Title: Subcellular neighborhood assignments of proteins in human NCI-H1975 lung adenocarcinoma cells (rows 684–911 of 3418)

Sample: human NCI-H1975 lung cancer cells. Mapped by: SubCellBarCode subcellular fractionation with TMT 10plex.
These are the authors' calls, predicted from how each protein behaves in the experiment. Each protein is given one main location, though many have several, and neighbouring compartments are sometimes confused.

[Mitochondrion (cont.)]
METTL15 [A6NJ78]; MFF [Q9GZY8]; MFN1 [Q8IWA4]; MFN2 [O95140]; MGME1 [Q9BQP7]; MGST3 [O14880]; MICU1 [Q9BPX6]; MICU2 [Q8IYU8]; MIEF1 [L0R8F8]; MIEF2 [Q96C03].
MIGA1 [Q8NAN2]; MIGA2 [Q7L4E1]; MIPEP [Q99797]; MKKS [Q9NPJ1]: UniProt gives cytoplasm and cytoskeleton; MLLT11 [Q13015]: UniProt gives nucleus and cytoplasm; MLYCD [O95822]; MMAB [Q96EY8]; MMP24OS [A0A0U1RRL7]; MPC1 [Q9Y5U8]; MPC2 [O95563].
MPP7 [Q5T2T1]: UniProt gives membrane and lateral cell membrane; MPV17 [P39210]; MRM2 [Q9UI43]; MRRF [Q96E11]; MRS2 [Q9HD23]; MSRB2 [Q9Y3D2]; MT-ATP6 [P00846]; MT-CO1 [P00395]; MT-CO2 [P00403]; MT-CO3 [P00414].
MT-CYB [P00156]; MT-ND1 [P03886]; MT-ND2 [P03891]; MT-ND4 [P03905]; MT-ND5 [P03915]; MT-ND6 [P03923]; MTCH1 [Q9NZJ7]; MTCH2 [Q9Y6C9]; MTERF2 [Q49AM1]; MTERF4 [Q7Z6M4].
MTFMT [Q96DP5]; MTFP1 [Q9UDX5]; MTFR1 [Q15390]; MTFR1L [Q9H019]; MTFR2 [Q6P444]; MTG2 [Q9H4K7]; MTHFD1L [Q6UB35]; MTHFD2 [P13995]; MTIF2 [P46199]; MTIF3 [Q9H2K0].
MTO1 [Q9Y2Z2]; MTRF1 [O75570]; MTRF1L [Q9UGC7]; MTX1 [Q13505]; MTX2 [O75431]; MTX3 [Q5HYI7]; MUL1 [Q969V5]; MUT [A0A024RD82]; MXD3 [Q9BW11]: UniProt gives nucleus; MYO19 [Q96H55].
NADK2 [Q4G0N4]; NAGS [Q8N159]; NDUFA10 [O95299]; NDUFA11 [Q86Y39]; NDUFA12 [Q9UI09]; NDUFA13 [Q9P0J0]; NDUFA2 [O43678]; NDUFA4 [O00483]; NDUFA5 [Q16718]; NDUFA6 [P56556].
NDUFA8 [P51970]; NDUFA9 [Q16795]; NDUFAB1 [O14561]; NDUFAF1 [Q9Y375]; NDUFAF2 [Q8N183]; NDUFAF3 [Q9BU61]; NDUFAF4 [Q9P032]; NDUFAF5 [Q5TEU4]; NDUFAF6 [Q330K2]; NDUFAF7 [Q7L592].
NDUFB1 [O75438]; NDUFB10 [O96000]; NDUFB11 [Q9NX14]; NDUFB3 [O43676]; NDUFB4 [O95168]; NDUFB5 [O43674]; NDUFB6 [O95139]; NDUFB7 [P17568]; NDUFB8 [O95169]; NDUFB9 [Q9Y6M9].
NDUFC1 [O43677]; NDUFC2 [O95298]; NDUFS1 [P28331]; NDUFS2 [O75306]; NDUFS3 [O75489]; NDUFS4 [O43181]; NDUFS5 [O43920]; NDUFS6 [O75380]; NDUFS7 [O75251]; NDUFS8 [O00217].
NDUFV1 [P49821]; NDUFV2 [P19404]; NDUFV3 [P56181]; NEU1 [Q99519]: UniProt gives lysosome and cell membrane; NFS1 [Q9Y697]; NFU1 [Q9UMS0]; NIPSNAP2 [O75323]; NIPSNAP3A [Q9UFN0]: UniProt gives cytoplasm and cytosol; NLRX1 [Q86UT6]; NME3 [Q13232].
NNT [Q13423]; NOS1AP [O75052]: UniProt gives cell projection and filopodium; NR2C2 [P49116]: UniProt gives nucleus; NSUN3 [Q9H649]; NT5DC2 [Q9H857]: UniProt gives cytoplasm; NT5DC3 [Q86UY8]; NUBPL [Q8TB37]; NUDT13 [Q86X67]; NUDT19 [A8MXV4]: UniProt gives peroxisome; NUDT6 [P53370].
OAT [P04181]; OCIAD1 [Q9NX40]: UniProt gives endosome; OCIAD2 [Q56VL3]; ODF2 [Q5BJF6]: UniProt gives cytoplasm and cytoskeleton; OMA1 [Q96E52]; OPA1 [O60313]; OPA3 [Q9H6K4]; OR52N1 [Q8NH53]: UniProt gives cell membrane; OSGEPL1 [Q9H4B0]; OXA1L [Q15070].
OXLD1 [Q5BKU9]; PALM3 [A6NDB9]: UniProt gives cytoplasm and cell membrane; PC [P11498]; PDF [Q9HBH1]; PDK1 [Q15118]; PDK2 [Q15119]; PDK3 [Q15120]; PDP1 [Q9P0J1]; PDPR [Q8NCN5]; PDSS1 [Q5T2R2].
PDSS2 [Q86YH6]; PET100 [P0DJ07]; PET117 [Q6UWS5]; PGAM5 [Q96HS1]; PGS1 [Q32NB8]; PHB [A8K401]; PHB2 [Q99623]; PIGBOS1 [A0A0B4J2F0]; PISD [Q9UG56]; PKP4 [Q99569]: UniProt gives cell junction and desmosome.
PLD6 [Q8N2A8]; PLEKHA5 [Q9HAU0]: UniProt gives cytoplasm; PLEKHA6 [Q9Y2H5]; PLGRKT [Q9HBL7]: UniProt gives cell membrane; PMPCA [Q10713]; PMPCB [O75439]; PNKD [Q8N490]; PNPLA8 [Q9NP80]; PNPT1 [Q8TCS8]; POC1B [Q8TC44]: UniProt gives cytoplasm and cytoskeleton.
POLDIP2 [Q9Y2S7]; PPIF [P30405]; PPM1K [Q8N3J5]; PRDX3 [P30048]; PTCD2 [Q8WV60]; PTGES2 [Q9H7Z7]: UniProt gives Golgi and cytoplasm; PTPMT1 [Q8WUK0]; PYCR1 [P32322]; PYCR2 [Q96C36]; PYURF [Q96I23].
RARS2 [Q5T160]; RDH13 [Q8NBN7]; RFX3 [P48380]: UniProt gives nucleus; RHOT1 [Q8IXI2]; RHOT2 [Q8IXI1]; RIBC2 [Q9H4K1]: UniProt gives cytoplasm and cytoskeleton; RMDN2 [Q96LZ7]: UniProt gives membrane and cytoplasm; RMDN3 [Q96TC7]; RMND1 [Q9NWS8]; ROMO1 [P60602].
RTN4IP1 [Q8WWV3]; SAMM50 [Q9Y512]; SCO1 [O75880]; SCO2 [O43819]; SCRIB [Q14160]: UniProt gives cell membrane and cell junction; SDHA [P31040]; SDHAF3 [Q9NRP4]; SDHAF4 [Q5VUM1]; SDHB [P21912]; SDHC [Q99643].
SDHD [O14521]; SDR39U1 [Q9NRG7]; SEC22C [Q9BRL7]: UniProt gives endoplasmic reticulum; SERAC1 [Q96JX3]; SETD9 [Q8NE22]; SFXN1 [Q9H9B4]; SFXN2 [Q96NB2]; SFXN3 [Q9BWM7]; SFXN4 [Q6P4A7]; SFXN5 [Q8TD22].
SIPA1L1 [O43166]: UniProt gives cytoplasm and cytoskeleton; SIRT3 [Q9NTG7]; SLC25A1 [P53007]; SLC25A10 [Q9UBX3]; SLC25A11 [Q02978]; SLC25A12 [O75746]; SLC25A13 [Q9UJS0]; SLC25A14 [O95258]; SLC25A15 [Q9Y619]; SLC25A16 [P16260].
SLC25A19 [Q9HC21]; SLC25A20 [O43772]; SLC25A21 [Q9BQT8]; SLC25A22 [Q9H936]; SLC25A23 [Q9BV35]; SLC25A24 [Q6NUK1]; SLC25A25 [Q6KCM7]; SLC25A26 [Q70HW3]; SLC25A28 [Q96A46]; SLC25A3 [Q00325].
SLC25A30 [Q5SVS4]; SLC25A32 [Q9H2D1]; SLC25A35 [Q3KQZ1]; SLC25A36 [Q96CQ1]; SLC25A38 [Q96DW6]; SLC25A39 [Q9BZJ4]; SLC25A4 [P12235]; SLC25A40 [Q8TBP6].